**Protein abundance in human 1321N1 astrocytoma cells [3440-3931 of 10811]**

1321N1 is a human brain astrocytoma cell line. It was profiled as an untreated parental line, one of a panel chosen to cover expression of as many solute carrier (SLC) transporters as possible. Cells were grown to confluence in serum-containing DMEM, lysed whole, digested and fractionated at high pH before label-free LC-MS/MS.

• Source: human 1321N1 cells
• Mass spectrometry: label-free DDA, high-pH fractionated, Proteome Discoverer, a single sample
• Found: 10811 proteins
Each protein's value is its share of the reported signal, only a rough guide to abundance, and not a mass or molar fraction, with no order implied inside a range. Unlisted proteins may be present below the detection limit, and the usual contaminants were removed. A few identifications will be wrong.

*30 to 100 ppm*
gene_name	protein
ABHD16A	Phosphatidylserine lipase ABHD16A
ACSS3	Acyl-CoA synthetase short-chain family member 3, mitochondrial
ACTR5	Actin-related protein 5
ANAPC2	Anaphase-promoting complex subunit 2
ANK2	Ankyrin-2
ANKS1A	Ankyrin repeat and SAM domain-containing protein 1A
ARL6IP4	ADP-ribosylation factor-like protein 6-interacting protein 4
ATG9A	Autophagy-related protein 9A
ATP6V0D1	V-type proton ATPase subunit d 1
ATP6V1F	V-type proton ATPase subunit F
ATP9A	Probable phospholipid-transporting ATPase IIA
BCKDK	Branched-chain alpha-ketoacid dehydrogenase kinase
BUD13	BUD13 homolog
C3orf38	Uncharacterized protein C3orf38
C9orf78	Splicing factor C9orf78
CASP2	Caspase-2
CBS	Cystathionine beta-synthase-like protein
CDK16	Cyclin-dependent kinase 16
CDKN2AIP	CDKN2A-interacting protein
CEMIP2	Cell surface hyaluronidase CEMIP2
CIAO3	Cytosolic iron-sulfur assembly component 3
COASY	Bifunctional coenzyme A synthase
COG2	Conserved oligomeric Golgi complex subunit 2
CRAT	Carnitine O-acetyltransferase
CREB1	Cyclic AMP-responsive element-binding protein 1
CREBBP	CREB-binding protein
CROCC	Rootletin
CUTA	Protein CutA
DCK	Deoxycytidine kinase
DCP1A	mRNA-decapping enzyme 1A
DENND4C	DENN domain-containing protein 4C
DNAJC10	DnaJ homolog subfamily C member 10
DPH5	Diphthine methyl ester synthase
DSN1	Kinetochore-associated protein DSN1 homolog
DUS2	tRNA-dihydrouridine(20) synthase [NAD(P)+]-like
ECD	Protein ecdysoneless homolog
EEF2K	Eukaryotic elongation factor 2 kinase
ENO2	Gamma-enolase
EPHB2	Ephrin type-B receptor 2
EXOC6B	Exocyst complex component 6B
FAHD1	Oxaloacetate tautomerase FAHD1, mitochondrial
FAM177A1	Protein FAM177A1
FGD4	FYVE, RhoGEF and PH domain-containing protein 4
FLAD1	FAD synthase
GAA	Lysosomal alpha-glucosidase
GCAT	2-amino-3-ketobutyrate coenzyme A ligase, mitochondrial
GDAP2	Ganglioside-induced differentiation-associated protein 2
GNAQ	Guanine nucleotide-binding protein G(q) subunit alpha
GPT2	Alanine aminotransferase 2
GTF2H4	General transcription factor IIH subunit 4
GTF3C3	General transcription factor 3C polypeptide 3
HAUS4	HAUS augmin-like complex subunit 4
HEXIM1	Protein HEXIM1
HPF1	Histone PARylation factor 1
ISY1	Pre-mRNA-splicing factor ISY1 homolog
ITGB4	Integrin beta-4
JMJD1C	Probable JmjC domain-containing histone demethylation protein 2C
KANK1	KN motif and ankyrin repeat domain-containing protein 1
KCTD5	BTB/POZ domain-containing protein KCTD5
KDM5C	Lysine-specific demethylase 5C
LCP1	Plastin-2
LEMD2	LEM domain-containing protein 2
LLGL1	Lethal(2) giant larvae protein homolog 1
LPCAT1	Lysophosphatidylcholine acyltransferase 1
LRRC20	Leucine-rich repeat-containing protein 20
LSM6	U6 snRNA-associated Sm-like protein LSm6
MCFD2	Multiple coagulation factor deficiency protein 2
MCU	Calcium uniporter protein, mitochondrial
MDP1	Magnesium-dependent phosphatase 1
ME1	NADP-dependent malic enzyme
METTL5	rRNA N(6)-adenosine-methyltransferase METTL5
MGLL	Monoglyceride lipase
MIB1	E3 ubiquitin-protein ligase MIB1
MRPL18	Large ribosomal subunit protein uL18m
MRPL45	Large ribosomal subunit protein mL45
MRPL46	Large ribosomal subunit protein mL46
MSH3	DNA mismatch repair protein Msh3
MSTO1	Protein misato homolog 1
MYO15B	Unconventional myosin-XVB
NCDN	Neurochondrin
NEO1	Neogenin
NISCH	Nischarin
NSD3	Histone-lysine N-methyltransferase NSD3
NSUN6	tRNA (cytosine(72)-C(5))-methyltransferase NSUN6
NTAN1	Protein N-terminal asparagine amidohydrolase
NUDCD3	NudC domain-containing protein 3
NUDT16	U8 snoRNA-decapping enzyme
NUDT3	Diphosphoinositol polyphosphate phosphohydrolase 1
NUP210	Nuclear pore membrane glycoprotein 210
NUP58	Nucleoporin p58/p45
ORC1	Origin recognition complex subunit 1
OTUD6B	Deubiquitinase OTUD6B
PAM16	Mitochondrial import inner membrane translocase subunit TIM16
PCDH10	Protocadherin-10
PCNX3	Pecanex-like protein 3
PEX6	Peroxisomal ATPase PEX6
PHC3	Polyhomeotic-like protein 3
PHKG2	Phosphorylase b kinase gamma catalytic chain, liver/testis isoform
PHLDB2	Pleckstrin homology-like domain family B member 2
PI4KA	Phosphatidylinositol 4-kinase alpha
PIK3C3	Phosphatidylinositol 3-kinase catalytic subunit type 3
PIKFYVE	1-phosphatidylinositol 3-phosphate 5-kinase
PIMREG	Protein PIMREG
PIN1	Peptidyl-prolyl cis-trans isomerase NIMA-interacting 1
PIP4K2C	Phosphatidylinositol 5-phosphate 4-kinase type-2 gamma
PIR	Pirin
PKP4	Plakophilin-4
PLCB1	1-phosphatidylinositol 4,5-bisphosphate phosphodiesterase beta-1
PLEKHA5	Pleckstrin homology domain-containing family A member 5
PNKP	Bifunctional polynucleotide phosphatase/kinase
POLR1F	DNA-directed RNA polymerase I subunit RPA43
POLR2C	DNA-directed RNA polymerase II subunit RPB3
PPCDC	Phosphopantothenoylcysteine decarboxylase
PPIL2	RING-type E3 ubiquitin-protein ligase PPIL2
PPM1B	Protein phosphatase 1B
PPM1F	Protein phosphatase 1F
PREPL	Prolyl endopeptidase-like
PRPF39	Pre-mRNA-processing factor 39
PTPRK	Receptor-type tyrosine-protein phosphatase kappa
PTRH2	Peptidyl-tRNA hydrolase 2, mitochondrial
PURA	Transcriptional activator protein Pur-alpha
QRSL1	Glutamyl-tRNA(Gln) amidotransferase subunit A, mitochondrial
RAB32	Ras-related protein Rab-32
RABEPK	Rab9 effector protein with kelch motifs
RALBP1	RalA-binding protein 1
RBM33	RNA-binding protein 33
RIOK2	Serine/threonine-protein kinase RIO2
RMC1	Regulator of MON1-CCZ1 complex
RNF138	E3 ubiquitin-protein ligase RNF138
RNF181	E3 ubiquitin-protein ligase RNF181
RPF1	Ribosome production factor 1
RPIA	Ribose-5-phosphate isomerase
RSL24D1	Probable ribosome biogenesis protein RLP24
RXRB	Retinoic acid receptor RXR-beta
SAMD1	Sterile alpha motif domain-containing protein 1
SAMHD1	Deoxynucleoside triphosphate triphosphohydrolase SAMHD1
SASH1	SAM and SH3 domain-containing protein 1
SASS6	Spindle assembly abnormal protein 6 homolog
SCAF4	SR-related and CTD-associated factor 4
SCAF8	SR-related and CTD-associated factor 8
SCML2	Sex comb on midleg-like protein 2
SEC24B	Protein transport protein Sec24B
SENP3	Sentrin-specific protease 3
SETD1A	Histone-lysine N-methyltransferase SETD1A
SGPL1	Sphingosine-1-phosphate lyase 1
SKIC2	Superkiller complex protein 2
SLAIN2	SLAIN motif-containing protein 2
SLC25A22	Mitochondrial glutamate carrier 1
SMG5	Nonsense-mediated mRNA decay factor SMG5
SNX9	Sorting nexin-9
SPAST	Spastin
SPG21	Maspardin
SURF4	Surfeit locus protein 4
SYNJ2BP	Synaptojanin-2-binding protein
SYNM	Synemin
TAF4	Transcription initiation factor TFIID subunit 4
TCF3	Transcription factor E2-alpha
TES	Testin
TMEM205	Transmembrane protein 205
TMEM59	Transmembrane protein 59
TNRC6A	Trinucleotide repeat-containing gene 6A protein
TOLLIP	Toll-interacting protein
TP53	Cellular tumor antigen p53
TRIM47	E3 ubiquitin-protein ligase TRIM47
TRMU	Mitochondrial tRNA-specific 2-thiouridylase 1
TSSC4	U5 small nuclear ribonucleoprotein TSSC4
TTC28	Tetratricopeptide repeat protein 28
TTF1	Transcription termination factor 1
UBP1	Upstream-binding protein 1
VARS2	Valine--tRNA ligase, mitochondrial
VAV2	Guanine nucleotide exchange factor VAV2
VPS18	Vacuolar protein sorting-associated protein 18 homolog
WDR54	WD repeat-containing protein 54
ZBTB11	Zinc finger and BTB domain-containing protein 11
ZBTB21	Zinc finger and BTB domain-containing protein 21
ZEB1	Zinc finger E-box-binding homeobox 1
ZMYM4	Zinc finger MYM-type protein 4
ZNF148	Zinc finger protein 148
ZNF217	Zinc finger protein 217

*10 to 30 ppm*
gene	description
ABHD12	Lysophosphatidylserine lipase ABHD12
ABI2	Abl interactor 2
ACTR10	Actin-related protein 10
ACTR1B	Beta-centractin
ADPGK	ADP-dependent glucokinase
AGTRAP	Type-1 angiotensin II receptor-associated protein
ALKBH2	DNA oxidative demethylase ALKBH2
ANKZF1	tRNA endonuclease ANKZF1
ANTXR2	Anthrax toxin receptor 2
AP1S1	AP-1 complex subunit sigma-1A
APBB1	Amyloid beta precursor protein binding family B member 1
APIP	Methylthioribulose-1-phosphate dehydratase
APOE	Apolipoprotein E
APOOL	MICOS complex subunit MIC27
ARFGEF3	Brefeldin A-inhibited guanine nucleotide-exchange protein 3
ARIH1	E3 ubiquitin-protein ligase ARIH1
ASAP2	Arf-GAP with SH3 domain, ANK repeat and PH domain-containing protein 2
ASAP3	Arf-GAP with SH3 domain, ANK repeat and PH domain-containing protein 3
ASF1B	Histone chaperone ASF1B
ASMTL	Probable bifunctional dTTP/UTP pyrophosphatase/methyltransferase protein
ATF7IP	Activating transcription factor 7-interacting protein 1
ATP13A3	Polyamine-transporting ATPase 13A3
AUH	Methylglutaconyl-CoA hydratase, mitochondrial
BABAM2	BRISC and BRCA1-A complex member 2
BIRC2	Baculoviral IAP repeat-containing protein 2
BRAF	Serine/threonine-protein kinase B-raf
BRD3	Bromodomain-containing protein 3
BRD8	Bromodomain-containing protein 8
BSDC1	BSD domain-containing protein 1
CAMK4	Calcium/calmodulin-dependent protein kinase type IV
CANT1	Soluble calcium-activated nucleotidase 1
CASKIN2	Caskin-2
CASP3	Caspase-3
CBX1	Chromobox protein homolog 1
CCDC9	Coiled-coil domain-containing protein 9
CCDC97	Coiled-coil domain-containing protein 97
CDCA3	Cell division cycle-associated protein 3
CDK13	Cyclin-dependent kinase 13
CEP290	Centrosomal protein of 290 kDa
CFDP1	Craniofacial development protein 1
CFH	Complement factor H
CGGBP1	CGG triplet repeat-binding protein 1
CHAF1B	Chromatin assembly factor 1 subunit B
CHMP1A	Charged multivesicular body protein 1a
CHUK	Inhibitor of nuclear factor kappa-B kinase subunit alpha
COG3	Conserved oligomeric Golgi complex subunit 3
COMMD5	COMM domain-containing protein 5
COQ9	Ubiquinone biosynthesis protein COQ9, mitochondrial
CORO7	Coronin-7
COX7A2	Cytochrome c oxidase subunit 7A2, mitochondrial
CRLF3	Cytokine receptor-like factor 3
CT47A1	Cancer/testis antigen 47A
CTDP1	RNA polymerase II subunit A C-terminal domain phosphatase
CTSC	Dipeptidyl peptidase 1
CUSTOS	Protein CUSTOS
CXXC1	CXXC-type zinc finger protein 1
DAPK1	Death-associated protein kinase 1
DBT	Lipoamide acyltransferase component of branched-chain alpha-keto acid dehydrogenase complex, mitochondrial
DCBLD2	Discoidin, CUB and LCCL domain-containing protein 2
DDHD1	Phospholipase DDHD1
DDX28	Probable ATP-dependent RNA helicase DDX28
DDX49	Probable ATP-dependent RNA helicase DDX49
DGKZ	Diacylglycerol kinase zeta
DMAP1	DNA methyltransferase 1-associated protein 1
DNAJC19	Mitochondrial import inner membrane translocase subunit TIM14
DPM1	Dolichol-phosphate mannosyltransferase subunit 1
DSCC1	Sister chromatid cohesion protein DCC1
DTWD2	tRNA-uridine aminocarboxypropyltransferase 2
DTX3L	E3 ubiquitin-protein ligase DTX3L
EED	Polycomb protein EED
ELMOD2	ELMO domain-containing protein 2
ELP2	Elongator complex protein 2
EMC2	ER membrane protein complex subunit 2
EML1	Echinoderm microtubule-associated protein-like 1
ENSA	Alpha-endosulfine
ERCC1	DNA excision repair protein ERCC-1
ETFDH	Electron transfer flavoprotein-ubiquinone oxidoreductase, mitochondrial
EXOSC1	Exosome complex component CSL4
EXTL3	Exostosin-like 3
FAHD2A	Oxaloacetate tautomerase FAHD2A, mitochondrial
FAM83D	Protein FAM83D
FBP1	Fructose-1,6-bisphosphatase 1
FNBP4	Formin-binding protein 4
FRMD6	FERM domain-containing protein 6
GBP1	Guanylate-binding protein 1
GCC1	GRIP and coiled-coil domain-containing protein 1
GGPS1	Geranylgeranyl pyrophosphate synthase
GNB1L	Guanine nucleotide-binding protein subunit beta-like protein 1
GOLM1	Golgi membrane protein 1
GPATCH1	G patch domain-containing protein 1
GPRIN1	G protein-regulated inducer of neurite outgrowth 1
GSK3A	Glycogen synthase kinase-3 alpha
GSTCD	Glutathione S-transferase C-terminal domain-containing protein
GUSB	Beta-glucuronidase
H1-0	Histone H1.0
HABP4	Intracellular hyaluronan-binding protein 4
HACL1	2-hydroxyacyl-CoA lyase 1
HLCS	Biotin--protein ligase
IBA57	Iron-sulfur cluster assembly factor IBA57, mitochondrial
ID3	DNA-binding protein inhibitor ID-3
IFT74	Intraflagellar transport protein 74 homolog
INPP4B	Inositol polyphosphate 4-phosphatase type II
INPP5B	Type II inositol 1,4,5-trisphosphate 5-phosphatase
INTS5	Integrator complex subunit 5
INTS9	Integrator complex subunit 9
JUP	Junction plakoglobin
KAT7	Histone acetyltransferase KAT7
KCTD9	BTB/POZ domain-containing protein KCTD9
KIN	DNA/RNA-binding protein KIN17
KIRREL1	Kin of IRRE-like protein 1
LCMT1	Leucine carboxyl methyltransferase 1
LRRC57	Leucine-rich repeat-containing protein 57
LRRC8D	Volume-regulated anion channel subunit LRRC8D
LSM7	U6 snRNA-associated Sm-like protein LSm7
MACO1	Macoilin
MAGEA3	Melanoma-associated antigen 3
MAGT1	Dolichyl-diphosphooligosaccharide--protein glycosyltransferase subunit MAGT1
MAN1A2	Mannosyl-oligosaccharide 1,2-alpha-mannosidase IB
MAPRE3	Microtubule-associated protein RP/EB family member 3
MEA1	Male-enhanced antigen 1
MECP2	Methyl-CpG-binding protein 2
MED14	Mediator of RNA polymerase II transcription subunit 14
MED23	Mediator of RNA polymerase II transcription subunit 23
MED24	Mediator of RNA polymerase II transcription subunit 24
MED27	Mediator of RNA polymerase II transcription subunit 27
MELK	Maternal embryonic leucine zipper kinase
MICAL1	[F-actin]-monooxygenase MICAL1
MICOS13	MICOS complex subunit MIC13
MIF4GD	MIF4G domain-containing protein
MINK1	Misshapen-like kinase 1
MIPEP	Mitochondrial intermediate peptidase
MIS18A	Protein Mis18-alpha
MKRN2	E3 ubiquitin-protein ligase makorin-2
MLH1	DNA mismatch repair protein Mlh1
MOB4	MOB-like protein phocein
MPP7	MAGUK p55 subfamily member 7
MRC2	C-type mannose receptor 2
MRPL40	Large ribosomal subunit protein mL40
MRPL43	Large ribosomal subunit protein mL43
MRPL44	Large ribosomal subunit protein mL44
MRPS10	Small ribosomal subunit protein uS10m
MRPS15	Small ribosomal subunit protein uS15m
MVD	Diphosphomevalonate decarboxylase
MYO9A	Unconventional myosin-IXa
NAB2	NGFI-A-binding protein 2
NADK2	NAD kinase 2, mitochondrial
NCAM1	Neural cell adhesion molecule 1
NCAPH2	Condensin-2 complex subunit H2
NCBP2	Nuclear cap-binding protein subunit 2
NCOA3	Nuclear receptor coactivator 3
NCS1	Neuronal calcium sensor 1
NDUFA12	NADH dehydrogenase [ubiquinone] 1 alpha subcomplex subunit 12
NDUFB9	NADH dehydrogenase [ubiquinone] 1 beta subcomplex subunit 9
NFKBIA	NF-kappa-B inhibitor alpha
NFKBIB	NF-kappa-B inhibitor beta
NHEJ1	Non-homologous end-joining factor 1
NHERF2	Na(+)/H(+) exchange regulatory cofactor NHE-RF2
NHSL1	NHS-like protein 1
NKTR	NK-tumor recognition protein
NOM1	Nucleolar MIF4G domain-containing protein 1
NSD1	Histone-lysine N-methyltransferase, H3 lysine-36 specific
NT5DC2	5'-nucleotidase domain-containing protein 2
NUBP2	Cytosolic Fe-S cluster assembly factor NUBP2
NUDCD2	NudC domain-containing protein 2
NUDT9	ADP-ribose pyrophosphatase, mitochondrial
OCRL	Inositol polyphosphate 5-phosphatase OCRL
ORC2	Origin recognition complex subunit 2
ORC3	Origin recognition complex subunit 3
OSBPL8	Oxysterol-binding protein-related protein 8
OTUD4	OTU domain-containing protein 4
PAK1	Serine/threonine-protein kinase PAK 1
PASK	PAS domain-containing serine/threonine-protein kinase
PAXBP1	PAX3- and PAX7-binding protein 1
PCCA	Propionyl-CoA carboxylase alpha chain, mitochondrial
PCLAF	PCNA-associated factor
PDCD2L	Programmed cell death protein 2-like
PDE5A	cGMP-specific 3',5'-cyclic phosphodiesterase
PDIA5	Protein disulfide-isomerase A5
PDPK1	3-phosphoinositide-dependent protein kinase 1
PDSS2	All trans-polyprenyl-diphosphate synthase PDSS2
PEF1	Peflin
PER2	Period circadian protein homolog 2
PEX1	Peroxisomal ATPase PEX1
PEX19	Peroxisomal biogenesis factor 19
PEX5	Peroxisomal targeting signal 1 receptor
PGM2L1	Glucose 1,6-bisphosphate synthase
PHF14	PHD finger protein 14
PHF23	PHD finger protein 23
PHF6	PHD finger protein 6
PIBF1	Progesterone-induced-blocking factor 1
PIGG	GPI ethanolamine phosphate transferase 2, catalytic subunit
PIK3AP1	Phosphoinositide 3-kinase adapter protein 1
PIK3R1	Phosphatidylinositol 3-kinase regulatory subunit alpha
PINX1	PIN2/TERF1-interacting telomerase inhibitor 1
PIP5K1A	Phosphatidylinositol 4-phosphate 5-kinase type-1 alpha
PKP3	Plakophilin-3
PLPP3	Phospholipid phosphatase 3
PLXNA2	Plexin-A2
POLR3E	DNA-directed RNA polymerase III subunit RPC5
PPIF	Peptidyl-prolyl cis-trans isomerase F, mitochondrial
PPIL3	Peptidyl-prolyl cis-trans isomerase-like 3
PPOX	Protoporphyrinogen oxidase
PPP1R21	Protein phosphatase 1 regulatory subunit 21
PPP1R9B	Neurabin-2
PPP2R5A	Serine/threonine-protein phosphatase 2A 56 kDa regulatory subunit alpha isoform
PRPF38B	Pre-mRNA-splicing factor 38B
PRR14L	Protein PRR14L
PTPN13	Tyrosine-protein phosphatase non-receptor type 13
PUDP	Pseudouridine-5'-phosphatase
PURB	Transcriptional regulator protein Pur-beta
QSER1	Glutamine and serine-rich protein 1
RAB11B	Ras-related protein Rab-11B
RAB27A	Ras-related protein Rab-27A
RAB31	Ras-related protein Rab-31
RAB3B	Ras-related protein Rab-3B
RAB8A	Ras-related protein Rab-8A
RABIF	Guanine nucleotide exchange factor MSS4
RAF1	RAF proto-oncogene serine/threonine-protein kinase
RAP2B	Ras-related protein Rap-2b
RAPGEF6	Rap guanine nucleotide exchange factor 6
RBM4	RNA-binding protein 4
RBPJ	Recombining binding protein suppressor of hairless
RCOR1	REST corepressor 1
RDH14	Retinol dehydrogenase 14
RFTN1	Raftlin
RFX1	MHC class II regulatory factor RFX1
RIPK2	Receptor-interacting serine/threonine-protein kinase 2
RNASEH2B	Ribonuclease H2 subunit B
RND3	Rho-related GTP-binding protein RhoE
RPAP2	Putative RNA polymerase II subunit B1 CTD phosphatase RPAP2
RPP40	Ribonuclease P protein subunit p40
RPS6KB1	Ribosomal protein S6 kinase beta-1
RPUSD2	Pseudouridylate synthase RPUSD2
RTN3	Reticulon-3
RTN4IP1	NAD(P)H oxidoreductase RTN4IP1, mitochondrial
SAP30L	Histone deacetylase complex subunit SAP30L
SCAF1	Splicing factor, arginine/serine-rich 19
SCAMP1	Secretory carrier-associated membrane protein 1
SCLY	Selenocysteine lyase
SDF4	45 kDa calcium-binding protein
SEMA7A	Semaphorin-7A
SERPINE1	Plasminogen activator inhibitor 1
SETD3	Actin-histidine N-methyltransferase
SHOC2	Leucine-rich repeat protein SHOC-2
SIN3B	Paired amphipathic helix protein Sin3b
SLC35A4	SLC35A4 upstream open reading frame protein
SMG7	Nonsense-mediated mRNA decay factor SMG7
SMYD2	N-lysine methyltransferase SMYD2
SNTB1	Beta-1-syntrophin
SOS1	Son of sevenless homolog 1
SOWAHC	Ankyrin repeat domain-containing protein SOWAHC
SPARC	SPARC
SPC24	Kinetochore protein Spc24
SPOUT1	28S rRNA (uridine-N(3))-methyltransferase
SRSF4	Serine/arginine-rich splicing factor 4
SSR1	Translocon-associated protein subunit alpha
SSR3	Translocon-associated protein subunit gamma
STK38	Serine/threonine-protein kinase 38
STXBP5	Syntaxin-binding protein 5
SULT2B1	Sulfotransferase 2B1
SV2A	Synaptic vesicle glycoprotein 2A
SYNE3	Nesprin-3
TADA3	Transcriptional adapter 3
TAF10	Transcription initiation factor TFIID subunit 10
TAF7	Transcription initiation factor TFIID subunit 7
TANGO6	Transport and Golgi organization protein 6 homolog
TBC1D10A	TBC1 domain family member 10A
TBC1D9B	TBC1 domain family member 9B
TCF12	Transcription factor 12
TEP1	Telomerase protein component 1
TEX264	Testis-expressed protein 264
THNSL1	Threonine synthase-like 1
TIMM9	Mitochondrial import inner membrane translocase subunit Tim9
TLE3	Transducin-like enhancer protein 3
TMA16	Translation machinery-associated protein 16
TMA7	Translation machinery-associated protein 7
TMED5	Transmembrane emp24 domain-containing protein 5
TMEM131	Transmembrane protein 131
TMTC3	Protein O-mannosyl-transferase TMTC3
TNFRSF12A	Tumor necrosis factor receptor superfamily member 12A
TRAPPC10	Trafficking protein particle complex subunit 10
TRAPPC12	Trafficking protein particle complex subunit 12
TRAPPC6B	Trafficking protein particle complex subunit 6B
TRIM65	E3 ubiquitin-protein ligase TRIM65
TRMT5	tRNA (guanine(37)-N(1))-methyltransferase
TSEN54	tRNA-splicing endonuclease subunit Sen54
TSPYL1	Testis-specific Y-encoded-like protein 1
TTC19	Tetratricopeptide repeat protein 19, mitochondrial
TTPAL	Alpha-tocopherol transfer protein-like
TUT1	Speckle targeted PIP5K1A-regulated poly(A) polymerase
TYK2	Non-receptor tyrosine-protein kinase TYK2
UBAC2	Ubiquitin-associated domain-containing protein 2
UBASH3B	Ubiquitin-associated and SH3 domain-containing protein B
UBXN6	UBX domain-containing protein 6
UCKL1	Uridine-cytidine kinase-like 1
UNG	Uracil-DNA glycosylase
USP1	Ubiquitin carboxyl-terminal hydrolase 1
USP28	Ubiquitin carboxyl-terminal hydrolase 28
VAMP7	Vesicle-associated membrane protein 7
VANGL1	Vang-like protein 1
WBP2	WW domain-binding protein 2
WDR47	WD repeat-containing protein 47
WWP2	NEDD4-like E3 ubiquitin-protein ligase WWP2
XPO6	Exportin-6
XYLB	Xylulose kinase
YEATS2	YEATS domain-containing protein 2
YIPF4	Protein YIPF4
YTHDC1	YTH domain-containing protein 1
ZC3H13	Zinc finger CCCH domain-containing protein 13
ZCCHC9	Zinc finger CCHC domain-containing protein 9
ZMYM3	Zinc finger MYM-type protein 3
ZNF346	Zinc finger protein 346
ZWILCH	Protein zwilch homolog